## LAMA3 Laminin subunit alpha-3, Homo sapiens (entries 1 to 164 of 329)

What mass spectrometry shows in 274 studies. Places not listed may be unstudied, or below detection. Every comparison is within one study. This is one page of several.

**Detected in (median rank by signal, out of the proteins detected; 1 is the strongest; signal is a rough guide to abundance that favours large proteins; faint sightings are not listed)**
- OKF6/TERT1 cells — #10 of 4100 (1 study)
- N/TERT-1 keratinocytes — #19 of 6900 (1 study)
- epidermal keratinocytes — #22 of 2900 (3 studies, 19 to 1700)
- urothelial cells (Homo sapiens with BK polyomavirus) — #90 of 7500 (1 study)
- urothelial cells — #100 of 7500 (1 study)
- cultured breast cell line — #110 of 6900 (1 study)
- SCC13 cells — #91 of 4400 (1 study)
- lung fibroblasts on scaffold — #30 of 390 (1 study)
- bronchial epithelial cells (Homo sapiens with Severe acute respiratory syndrome coronavirus 2) — #130 of 5400 (1 study)
- bronchial epithelial cells — #140 of 3700 (3 studies, 67 to 350)
- bronchial epithelial cells (Homo sapiens with Severe acute respiratory syndrome-related coronavirus) — #170 of 5400 (1 study)
- HBLAK cells — #120 of 2400 (1 study)
- CuFi-5 cells — #170 of 3700 (1 study)
- amnion — #130 of 2100 (1 study)
- HBEC3-KT cells — #230 of 4600 (1 study)
- intracellular in epithelial cells (Pseudomonas aeruginosa with Homo sapiens) — #240 of 4200 (1 study)
- craniopharyngioma — #220 of 3600 (1 study)
- alveolar type 2 epithelial cells — #200 of 2600 (1 study)
- N/TERT keratinocytes — #260 of 4700 (1 study)
- breast lobules — #120 of 900 (1 study)
- skin dermal-epidermal junction — #120 of 920 (1 study)
- nasal mucosa — #310 of 4000 (1 study)
- HPDE cells — #260 of 2500 (1 study)
- SCC-25 cells — #300 of 3300 (1 study)
- keratinocytes — #340 of 4100 (4 studies, 180 to 500)
- HaCaT cells (Homo sapiens with Human alphaherpesvirus 1) — #410 of 5800 (1 study)
- renal proximal tubular epithelial cells — #540 of 7500 (1 study)
- limbal epithelial stem cells — #430 of 4100 (1 study)
- renal proximal tubular epithelial cells (Homo sapiens with BK polyomavirus) — #620 of 7500 (1 study)
- hCMEC/D3 cells — #410 of 3200 (1 study)
- organotypic epidermis — #600 of 6700 (1 study)
- JHOC-5 cells — #630 of 6900 (2 studies, 480 to 770)
- SW1990 cells — #690 of 7000 (1 study)
- SNU-C5 cells (Homo sapiens with Escherichia coli) — #790 of 9100 (1 study)
- head and neck squamous cell carcinoma tumor — #830 of 9200 (1 study)
- oral squamous cell carcinoma — #600 of 4600 (1 study)
- amniotic fluid — #380 of 1700 (2 studies)
- SNU-C5 cells — #810 of 8000 (1 study)
- SU.86.86 cells — #840 of 7900 (1 study)
- metastatic pancreatic ductal adenocarcinoma tumor — #790 of 7000 (1 study)
- tumor — #740 of 6200 (1 study)
- Calu-3 cells (Homo sapiens with Severe acute respiratory syndrome coronavirus 2) — #810 of 7400 (4 studies, 250 to 1900)
- ovarian carcinoma — #630 of 4400 (1 study)
- OVSAHO cells — #680 of 5000 (1 study)
- bile duct — #660 of 4600 (1 study)
- low-grade serous ovarian cancer cells — #570 of 3400 (1 study)
- SCC61 cells — #570 of 3300 (1 study)
- PEO1 cells — #800 of 6300 (1 study)
- endometrial organoids — #350 of 1100 (1 study)
- KYSE-270 cells — #980 of 8300 (1 study)
- epidermis — #520 of 2200 (2 studies, 510 to 520)
- SCaBER cells — #820 of 5400 (1 study)
- HaCaT cells — #720 of 4100 (6 studies, 360 to 5100)
- HPAC cells — #550 of 2400 (3 studies, 540 to 840)
- synovial membrane — #950 of 7000 (1 study)
- low-grade serous ovarian carcinoma cell lines — #850 of 5500 (1 study)
- MCF10A cells — #860 of 5600 (9 studies, middle half 530 to 1600)
- lung — #790 of 4700 (7 studies, 260 to 2400)
- Calu-3 cells — #1000 of 7400 (2 studies, 100 to 1900)
- BPH1 cells — #470 of 1600 (1 study)
- oral squamous cell carcinoma tissue — #500 of 1700 (1 study)
- luminal progenitor cells — #950 of 5800 (1 study)
- melanoma — #1100 of 7300 (1 study)
- NCI-H1568 cells — #1200 of 7200 (1 study)
- gingival crevicular fluid (Homo sapiens with microbial community) — #700 of 2500 (1 study)
- mammary gland — #440 of 950 (1 study)
- dermis — #610 of 1800 (2 studies, 200 to 1000)
- temporal artery — #960 of 4200 (1 study)
- intestinal epithelial cell monolayers — #1100 of 5500 (1 study)
- tonsil — #1100 of 5000 (1 study)
- CFPAC-1 cells — #710 of 2200 (2 studies, 530 to 880)
- maternal-fetal contact region — #530 of 1200 (1 study)
- pancreatic tumor — #1100 of 5100 (4 studies, 930 to 1200)
- pancreatic tumor stroma — #700 of 1900 (1 study)
- HGEK-16 gingival keratinocytes (Homo sapiens with Aggregatibacter aphrophilus) — #920 of 3300 (1 study)
- VM-Cub-1 cells — #780 of 2400 (1 study)
- pancreatic islets — #1100 of 4700 (1 study)
- esophagus — #1200 of 5800 (3 studies, 940 to 1700)
- HGEK-16 gingival keratinocytes (Homo sapiens with Aggregatibacter actinomycetemcomitans) — #940 of 3300 (1 study)
- placenta barrier model — #1400 of 7000 (1 study)
- thoracic aorta — #1400 of 6800 (1 study)
- CaOV3 cells — #1200 of 5000 (1 study)
- HGEK-16 gingival keratinocytes — #930 of 3100 (1 study)
- enteroids — #1400 of 6300 (1 study)
- Capan-2 cells — #900 of 2300 (2 studies, 510 to 1300)
- pancreatic tumor epithelium — #1100 of 3200 (1 study)
- HGEK-16 gingival keratinocytes (Homo sapiens with Aggregatibacter aphrophilus with Aggregatibacter actinomycetemcomitans) — #1100 of 3300 (1 study)
- nasal epithelium ALI culture (Homo sapiens with Severe acute respiratory syndrome coronavirus 2) — #1300 of 4300 (1 study)
- HSC-6 cells — #1200 of 3200 (1 study)
- breast — #1300 of 3900 (4 studies, 250 to 2600)
- nasal epithelium ALI culture — #1400 of 4300 (1 study)
- epidermis of skin equivalent — #1300 of 3700 (1 study)
- alveoli — #840 of 1400 (1 study)
- proximal tubular epithelial cells — #1800 of 6400 (1 study)
- gastric cancer cell lines — #2000 of 7500 (1 study)
- patient-derived tumoroids — #1900 of 6600 (1 study)
- choroid plexus organoids — #1900 of 6300 (1 study)
- SKOV3-IP1 cells — #1900 of 6300 (1 study)
- Caco-2 cells — #2000 of 7100 (2 studies, 1200 to 2800)
- intestine — #1300 of 2600 (1 study)
- KM12L4a cells — #2000 of 5600 (1 study)
- HPAF-II cells — #1200 of 1900 (1 study)
- skeletal muscle — #1900 of 5100 (1 study)
- SK-OV-3 cells — #1700 of 3900 (1 study)
- left ventricle myocardium — #1400 of 2800 (1 study)
- AsPC-1 cells — #2300 of 6700 (1 study)
- heart left ventricle — #1400 of 2500 (1 study)
- skin — #1700 of 3700 (7 studies, 660 to 2300)
- occipital artery — #1800 of 4200 (1 study)
- Caco-2 cells (Homo sapiens with Severe acute respiratory syndrome coronavirus 2) — #2300 of 6300 (2 studies, 1200 to 3400)
- skin organoid epidermis — #2500 of 7100 (1 study)
- pancreatic stroma — #2200 of 5300 (1 study)
- intestinal organoid monolayers (Homo sapiens with microbial community) — #2500 of 6300 (1 study)
- EGI-1 cells — #2400 of 5800 (1 study)
- transplanted colon organoids — #2200 of 4700 (1 study)
- cerebral organoids — #2200 of 4700 (2 studies, 1200 to 3100)
- pancreatic ductal adenocarcinoma xenograft (Homo sapiens with Mus musculus) — #1700 of 2800 (1 study)
- epithelium overlying fibroblastic foci — #1700 of 2500 (1 study)
- lung tumor — #2300 of 4700 (5 studies, 1900 to 2800)
- ileum — #2000 of 3500 (1 study)
- exocrine pancreas parenchyma — #2600 of 5900 (1 study)
- JSQ-3 cells — #1900 of 3300 (1 study)
- liver metastasis — #2900 of 7000 (1 study)
- H441 cells — #3100 of 7700 (2 studies, 1300 to 4900)
- olfactory mucosa — #2000 of 3300 (1 study)
- NIH:OVCAR-3 cells — #2500 of 4900 (1 study)
- colorectal tumor — #3200 of 8000 (2 studies, 1500 to 4900)
- colon — #2400 of 4400 (3 studies, 2300 to 3000)
- subcutaneous adipose tissue — #2600 of 4800 (2 studies, 2400 to 2700)
- SK-MEL-2 cells — #3000 of 6600 (1 study)
- EBC-1 cells — #2600 of 5000 (2 studies, 1600 to 3600)
- mammary epithelial and breast cancer cell lines — #2500 of 4300 (1 study)
- SW480 cells — #3500 of 7800 (2 studies, 3000 to 4000)
- LNCaP cells — #3200 of 6400 (2 studies, 870 to 5500)
- retinal pigment epithelium — #3400 of 7100 (1 study)
- GP2d cells — #3300 of 6700 (1 study)
- urinary bladder — #2800 of 4600 (1 study)
- colorectal cancer organoids — #3300 of 6300 (2 studies, 3100 to 3400)
- KM12C cells — #3400 of 6800 (1 study)
- pancreas — #3400 of 6300 (2 studies, 3100 to 3700)
- colon mucosa — #3000 of 4900 (1 study)
- ovarian tumor — #3700 of 7300 (3 studies, 3000 to 4700)
- PC-3 cells — #3600 of 6900 (3 studies, 710 to 6200)
- A549 cells — #4100 of 8100 (3 studies, 1900 to 6100)
- skin tumor — #3700 of 6500 (1 study)
- prostate — #3100 of 4700 (2 studies, 1800 to 4500)
- IGROV1 cells — #3300 of 5200 (1 study)
- blood outgrowth endothelial cells — #4200 of 8300 (1 study)
- colorectal adenoma — #3700 of 6300 (2 studies, 3500 to 3900)
- AGS cells — #3500 of 5300 (3 studies, 2800 to 4000)
- colon goblet cells — #4000 of 6800 (1 study)
- LS1034 cells — #4300 of 7900 (1 study)
- KM12SM cells — #4000 of 6700 (1 study)
- OECM-1 cells — #4000 of 6700 (1 study)
- SH-SY5Y cells — #3900 of 6300 (3 studies, 1800 to 4600)
- HCT116 cells — #4800 of 9000 (1 study)
- iPSC-derived retinal pigment epithelium — #4400 of 7600 (1 study)
- PANC-1 cells — #4800 of 8600 (1 study)
- cultured cancer cells — #4800 of 8300 (1 study)
- HEK293 cells — #5100 of 9500 (2 studies, 4900 to 5300)
- jejunal enteroids — #4300 of 6700 (1 study)
- colon organoids — #4700 of 7400 (1 study)
- aortic endothelial cells — #5100 of 8600 (1 study)
- pancreatic neuroendocrine neoplasm — #4600 of 7000 (1 study)